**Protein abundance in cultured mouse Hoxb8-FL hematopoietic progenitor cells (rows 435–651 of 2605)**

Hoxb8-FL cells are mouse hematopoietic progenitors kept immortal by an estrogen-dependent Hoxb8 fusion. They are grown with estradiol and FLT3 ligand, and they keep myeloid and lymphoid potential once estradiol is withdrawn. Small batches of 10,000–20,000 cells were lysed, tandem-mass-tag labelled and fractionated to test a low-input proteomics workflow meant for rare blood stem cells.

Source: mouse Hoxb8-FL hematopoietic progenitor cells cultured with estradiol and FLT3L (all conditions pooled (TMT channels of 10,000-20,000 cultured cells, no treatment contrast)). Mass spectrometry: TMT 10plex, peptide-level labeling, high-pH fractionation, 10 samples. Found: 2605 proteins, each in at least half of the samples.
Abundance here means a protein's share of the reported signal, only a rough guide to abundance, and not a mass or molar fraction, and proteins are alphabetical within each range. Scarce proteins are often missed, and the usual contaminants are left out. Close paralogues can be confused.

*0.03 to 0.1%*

| Gene name | Accession | Protein |
| --- | --- | --- |
| Abcf1 | Q6P542 | ATP-binding cassette sub-family F member 1 |
| Acaa2 | Q8BWT1 | 3-ketoacyl-CoA thiolase, mitochondrial |
| Acads | Q07417 | Short-chain specific acyl-CoA dehydrogenase, mitochondrial |
| Aco1 | P28271 | Cytoplasmic aconitate hydratase |
| Acot7 | Q91V12 | Cytosolic acyl coenzyme A thioester hydrolase |
| Actc1 | P68033 | Actin, alpha cardiac muscle 1 |
| Aimp2 | Q8R010 | Aminoacyl tRNA synthase complex-interacting multifunctional protein 2 |
| Anxa3 | O35639 | Annexin A3 |
| Arglu1 | Q3UL36 | Arginine and glutamate-rich protein 1 |
| Arl8b | Q9CQW2 | ADP-ribosylation factor-like protein 8B |
| Arpc5 | Q9CPW4 | Actin-related protein 2/3 complex subunit 5 |
| Atad3a | Q925I1 | ATPase family AAA domain-containing protein 3A |
| Atp1a1 | Q8VDN2 | Sodium/potassium-transporting ATPase subunit alpha-1 |
| Atp5f1e | P56382 | ATP synthase F(1) complex subunit epsilon, mitochondrial |
| Atp5pb | Q9CQQ7 | ATP synthase peripheral stalk subunit b, mitochondrial |
| Atp6v1a | P50516 | V-type proton ATPase catalytic subunit A |
| Atp6v1b2 | P62814 | V-type proton ATPase subunit B, brain isoform |
| B2m | P01887 | Beta-2-microglobulin |
| Baz1b | Q9Z277 | Tyrosine-protein kinase BAZ1B |
| Bub3 | Q9WVA3 | Mitotic checkpoint protein BUB3 |
| Cand1 | Q6ZQ38 | Cullin-associated NEDD8-dissociated protein 1 |
| Capg | P24452 | Macrophage-capping protein |
| Capza1 | P47753 | F-actin-capping protein subunit alpha-1 |
| Casp3 | P70677 | Caspase-3 |
| Cbx1 | P83917 | Chromobox protein homolog 1 |
| Ccar2 | Q8VDP4 | Cell cycle and apoptosis regulator protein 2 |
| Cd44 | P15379 | CD44 antigen |
| Cdk6 | Q64261 | Cyclin-dependent kinase 6 |
| Chchd3 | Q9CRB9 | MICOS complex subunit Mic19 |
| Chordc1 | Q9D1P4 | Cysteine and histidine-rich domain-containing protein 1 |
| Clta | O08585 | Clathrin light chain A |
| Coro1c | Q9WUM4 | Coronin-1C |
| Coro7 | Q9D2V7 | Coronin-7 |
| Cox5a | P12787 | Cytochrome c oxidase subunit 5A, mitochondrial |
| Cox5b | P19536 | Cytochrome c oxidase subunit 5B, mitochondrial |
| Ctsd | P18242 | Cathepsin D |
| Ctsz | Q9WUU7 | Cathepsin Z |
| Cyrib | Q921M7 | CYFIP-related Rac1 interactor B |
| Dbi | P31786 | Acyl-CoA-binding protein |
| Dbnl | Q62418 | Drebrin-like protein |
| Ddx17 | Q501J6 | Probable ATP-dependent RNA helicase DDX17 |
| Ddx19a | Q61655 | ATP-dependent RNA helicase DDX19A |
| Ddx46 | Q569Z5 | Probable ATP-dependent RNA helicase DDX46 |
| Dkc1 | Q9ESX5 | H/ACA ribonucleoprotein complex subunit DKC1 |
| Dnaja2 | Q9QYJ0 | DnaJ homolog subfamily A member 2 |
| Dnajc3 | Q91YW3 | DnaJ homolog subfamily C member 3 |
| Dnm1l | Q8K1M6 | Dynamin-1-like protein |
| Dock2 | Q8C3J5 | Dedicator of cytokinesis protein 2 |
| Dpp3 | Q99KK7 | Dipeptidyl peptidase 3 |
| Edf1 | Q9JMG1 | Endothelial differentiation-related factor 1 |
| Eef1b | O70251 | Elongation factor 1-beta |
| Eif2s2 | Q99L45 | Eukaryotic translation initiation factor 2 subunit 2 |
| Eif3d | O70194 | Eukaryotic translation initiation factor 3 subunit D |
| Eif3f | Q9DCH4 | Eukaryotic translation initiation factor 3 subunit F |
| Eif3h | Q91WK2 | Eukaryotic translation initiation factor 3 subunit H |
| Eif3j2 | Q66JS6 | Eukaryotic translation initiation factor 3 subunit J-B |
| Eif4a3 | Q91VC3 | Eukaryotic initiation factor 4A-III |
| Eif4g2 | Q62448 | Eukaryotic translation initiation factor 4 gamma 2 |
| Elob | P62869 | Elongin-B |
| Erap1 | Q9EQH2 | Endoplasmic reticulum aminopeptidase 1 |
| Erp29 | P57759 | Endoplasmic reticulum resident protein 29 |
| Esyt1 | Q3U7R1 | Extended synaptotagmin-1 |
| Etfb | Q9DCW4 | Electron transfer flavoprotein subunit beta |
| Ewsr1 | Q61545 | RNA-binding protein EWS |
| Fabp5 | Q05816 | Fatty acid-binding protein 5 |
| Farsb | Q9WUA2 | Phenylalanine--tRNA ligase beta subunit |
| Fen1 | P39749 | Flap endonuclease 1 |
| Fkbp3 | Q62446 | Peptidyl-prolyl cis-trans isomerase FKBP3 |
| G3bp1 | P97855 | Ras GTPase-activating protein-binding protein 1 |
| G6pdx | Q00612 | Glucose-6-phosphate 1-dehydrogenase X |
| Glg1 | Q61543 | Golgi apparatus protein 1 |
| Glod4 | Q9CPV4 | Glyoxalase domain-containing protein 4 |
| Glrx3 | Q9CQM9 | Glutaredoxin-3 |
| Gsto1 | O09131 | Glutathione S-transferase omega-1 |
| H1-2 | P15864 | Histone H1.2 |
| H2-D1 | P01899 | H-2 class I histocompatibility antigen, D-B alpha chain |
| H2-K1 | P01901 | H-2 class I histocompatibility antigen, K-B alpha chain |
| H2ac13 | C0HKE6 | Histone H2A type 1-I |
| H2ax | P27661 | Histone H2AX |
| Hm13 | Q9D8V0 | Signal peptide peptidase |
| Hnrnph1 | O35737 | Heterogeneous nuclear ribonucleoprotein H |
| Hsd17b12 | O70503 | Very-long-chain 3-oxoacyl-CoA reductase |
| Hsph1 | Q61699 | Heat shock protein 105 kDa |
| Idh1 | O88844 | Isocitrate dehydrogenase [NADP] cytoplasmic |
| Ilf3 | Q9Z1X4 | Interleukin enhancer-binding factor 3 |
| Iqgap1 | Q9JKF1 | Ras GTPase-activating-like protein IQGAP1 |
| Itga6 | Q61739 | Integrin alpha-6 |
| Khdrbs1 | Q60749 | KH domain-containing, RNA-binding, signal transduction-associated protein 1 |
| Lims1 | Q99JW4 | LIM and senescent cell antigen-like-containing domain protein 1 |
| Lman1 | Q9D0F3 | Protein ERGIC-53 |
| Lman2 | Q9DBH5 | Vesicular integral-membrane protein VIP36 |
| Lrrfip1 | Q3UZ39 | Leucine-rich repeat flightless-interacting protein 1 |
| Lta4h | P24527 | Leukotriene A-4 hydrolase |
| Lyar | Q08288 | Cell growth-regulating nucleolar protein |
| Manf | Q9CXI5 | Mesencephalic astrocyte-derived neurotrophic factor |
| Mbnl1 | Q9JKP5 | Muscleblind-like protein 1 |
| Msh2 | P43247 | DNA mismatch repair protein Msh2 |
| Mta2 | Q9R190 | Metastasis-associated protein MTA2 |
| Mtpn | P62774 | Myotrophin |
| Naa15 | Q80UM3 | N-alpha-acetyltransferase 15, NatA auxiliary subunit |
| Nans | Q99J77 | N-acetylneuraminate-9-phosphate synthase |
| Nasp | Q99MD9 | Nuclear autoantigenic sperm protein |
| Ndufa4 | Q62425 | Cytochrome c oxidase subunit NDUFA4 |
| Ndufb10 | Q9DCS9 | NADH dehydrogenase [ubiquinone] 1 beta subcomplex subunit 10 |
| Ndufs1 | Q91VD9 | NADH-ubiquinone oxidoreductase 75 kDa subunit, mitochondrial |
| Nedd4 | P46935 | E3 ubiquitin-protein ligase NEDD4 |
| Nherf1 | P70441 | Na(+)/H(+) exchange regulatory cofactor NHE-RF1 |
| Nomo1 | Q6GQT9 | BOS complex subunit NOMO1 |
| Nop58 | Q6DFW4 | Nucleolar protein 58 |
| Nucb1 | Q02819 | Nucleobindin-1 |
| Nucks1 | Q80XU3 | Nuclear ubiquitous casein and cyclin-dependent kinase substrate 1 |
| Nup210 | Q9QY81 | Nuclear pore membrane glycoprotein 210 |
| Nup93 | Q8BJ71 | Nuclear pore complex protein Nup93 |
| Oat | P29758 | Ornithine aminotransferase, mitochondrial |
| Ogdh | Q60597 | 2-oxoglutarate dehydrogenase complex component E1 |
| Ola1 | Q9CZ30 | Obg-like ATPase 1 |
| Opa1 | P58281 | Dynamin-like GTPase OPA1, mitochondrial |
| P10404 | P10404 | MLV-related proviral Env polyprotein |
| Pabpn1 | Q8CCS6 | Polyadenylate-binding protein 2 |
| Pcbp1 | P60335 | Poly(rC)-binding protein 1 |
| Pcca | Q91ZA3 | Propionyl-CoA carboxylase alpha chain, mitochondrial |
| Pck2 | Q8BH04 | Phosphoenolpyruvate carboxykinase [GTP], mitochondrial |
| Pgm1 | Q9D0F9 | Phosphoglucomutase-1 |
| Plek | Q9JHK5 | Pleckstrin |
| Pnn | O35691 | Pinin |
| Polr2a | P08775 | DNA-directed RNA polymerase II subunit RPB1 |
| Ppa1 | Q9D819 | Inorganic pyrophosphatase |
| Ppp1ca | P62137 | Serine/threonine-protein phosphatase PP1-alpha catalytic subunit |
| Ppp2r1a | Q76MZ3 | Serine/threonine-protein phosphatase 2A 65 kDa regulatory subunit A alpha isoform |
| Ppp5c | Q60676 | Serine/threonine-protein phosphatase 5 |
| Prdx5 | P99029 | Peroxiredoxin-5, mitochondrial |
| Prep | Q9QUR6 | Prolyl endopeptidase |
| Prpf40a | Q9R1C7 | Pre-mRNA-processing factor 40 homolog A |
| Prrc2c | Q3TLH4 | Protein PRRC2C |
| Psap | Q61207 | Prosaposin |
| Psma7 | Q9Z2U0 | Proteasome subunit alpha type-7 |
| Psmb1 | O09061 | Proteasome subunit beta type-1 |
| Psmb4 | P99026 | Proteasome subunit beta type-4 |
| Psmb7 | P70195 | Proteasome subunit beta type-7 |
| Psmc2 | P46471 | 26S proteasome regulatory subunit 7 |
| Psmc4 | P54775 | 26S proteasome regulatory subunit 6B |
| Psmc6 | P62334 | 26S proteasome regulatory subunit 10B |
| Psmd12 | Q9D8W5 | 26S proteasome non-ATPase regulatory subunit 12 |
| Psmd13 | Q9WVJ2 | 26S proteasome non-ATPase regulatory subunit 13 |
| Psmd6 | Q99JI4 | 26S proteasome non-ATPase regulatory subunit 6 |
| Psme1 | P97371 | Proteasome activator complex subunit 1 |
| Ptbp1 | P17225 | Polypyrimidine tract-binding protein 1 |
| Rab14 | Q91V41 | Ras-related protein Rab-14 |
| Rab1a | P62821 | Ras-related protein Rab-1A |
| Rab2a | P53994 | Ras-related protein Rab-2A |
| Rad23b | P54728 | UV excision repair protein RAD23 homolog B |
| Rae1 | Q8C570 | mRNA export factor |
| Rbbp4 | Q60972 | Histone-binding protein RBBP4 |
| Rbm25 | B2RY56 | RNA-binding protein 25 |
| Rbm3 | O89086 | RNA-binding protein 3 |
| Rbm39 | Q8VH51 | RNA-binding protein 39 |
| Rbm8a | Q9CWZ3 | RNA-binding protein 8A |
| Rpa1 | Q8VEE4 | Replication protein A 70 kDa DNA-binding subunit |
| Rpl11 | Q9CXW4 | Large ribosomal subunit protein uL5 |
| Rpl21 | O09167 | Large ribosomal subunit protein eL21 |
| Rpl23 | P62830 | Large ribosomal subunit protein uL14 |
| Rpl27 | P61358 | Large ribosomal subunit protein eL27 |
| Rpl31 | P62900 | Large ribosomal subunit protein eL31 |
| Rpl37a | P61514 | Large ribosomal subunit protein eL43 |
| Rpn2 | Q9DBG6 | Dolichyl-diphosphooligosaccharide--protein glycosyltransferase subunit 2 |
| Rps13 | P62301 | Small ribosomal subunit protein uS15 |
| Rsu1 | Q01730 | Ras suppressor protein 1 |
| Rtcb | Q99LF4 | RNA-splicing ligase RtcB homolog |
| Safb | D3YXK2 | Scaffold attachment factor B1 |
| Samsn1 | P57725 | SAM domain-containing protein SAMSN-1 |
| Scp2 | P32020 | Sterol carrier protein 2 |
| Sdhb | Q9CQA3 | Succinate dehydrogenase [ubiquinone] iron-sulfur subunit, mitochondrial |
| Septin7 | O55131 | Septin-7 |
| Septin9 | Q80UG5 | Septin-9 |
| Serpinb1a | Q9D154 | Leukocyte elastase inhibitor A |
| Sh3bgrl | Q9JJU8 | Adapter Sh3bgrl |
| Slc3a2 | P10852 | Amino acid transporter heavy chain SLC3A2 |
| Slk | O54988 | STE20-like serine/threonine-protein kinase |
| Smarca4 | Q3TKT4 | SWI/SNF-related matrix-associated actin-dependent regulator of chromatin subfamily A member 4 |
| Smchd1 | Q6P5D8 | Structural maintenance of chromosomes flexible hinge domain-containing protein 1 |
| Smu1 | Q3UKJ7 | WD40 repeat-containing protein SMU1 |
| Snrpa | Q62189 | U1 small nuclear ribonucleoprotein A |
| Snrpd2 | P62317 | Small nuclear ribonucleoprotein Sm D2 |
| Srm | Q64674 | Spermidine synthase |
| Srsf2 | Q62093 | Serine/arginine-rich splicing factor 2 |
| Srsf6 | Q3TWW8 | Serine/arginine-rich splicing factor 6 |
| Srsf7 | Q8BL97 | Serine/arginine-rich splicing factor 7 |
| Ssrp1 | Q08943 | FACT complex subunit SSRP1 |
| St13 | Q99L47 | Hsc70-interacting protein |
| Stk4 | Q9JI11 | Serine/threonine-protein kinase 4 |
| Stt3a | P46978 | Dolichyl-diphosphooligosaccharide--protein glycosyltransferase subunit STT3A |
| Sumo2 | P61957 | Small ubiquitin-related modifier 2 |
| Supt16h | Q920B9 | FACT complex subunit SPT16 |
| Tap1 | P21958 | Antigen peptide transporter 1 |
| Tcea1 | P10711 | Transcription elongation factor A protein 1 |
| Tcerg1 | Q8CGF7 | Transcription elongation regulator 1 |
| Tecr | Q9CY27 | Very-long-chain enoyl-CoA reductase |
| Thop1 | Q8C1A5 | Thimet oligopeptidase |
| Tmed10 | Q9D1D4 | Transmembrane emp24 domain-containing protein 10 |
| Tmsb4x | P20065 | Thymosin beta-4 |
| Tpm3 | P21107 | Tropomyosin alpha-3 chain |
| Tpm4 | Q6IRU2 | Tropomyosin alpha-4 chain |
| Tpp2 | Q64514 | Tripeptidyl-peptidase 2 |
| Tsn | Q62348 | Translin |
| Tubb4b | P68372 | Tubulin beta-4B chain |
| Txlna | Q6PAM1 | Alpha-taxilin |
| Txnl1 | Q8CDN6 | Thioredoxin-like protein 1 |
| Uba2 | Q9Z1F9 | SUMO-activating enzyme subunit 2 |
| Ube2n | P61089 | Ubiquitin-conjugating enzyme E2 N |
| Ubtf | P25976 | Nucleolar transcription factor 1 |
| Umps | P13439 | Uridine 5'-monophosphate synthase |
| Uqcrc1 | Q9CZ13 | Cytochrome b-c1 complex subunit 1, mitochondrial |
| Vrk1 | Q80X41 | Serine/threonine-protein kinase VRK1 |
| Wars1 | P32921 | Tryptophan--tRNA ligase, cytoplasmic |
| Xpo1 | Q6P5F9 | Exportin-1 |
| Ywhah | P68510 | 14-3-3 protein eta |
| Ywhaq | P68254 | 14-3-3 protein theta |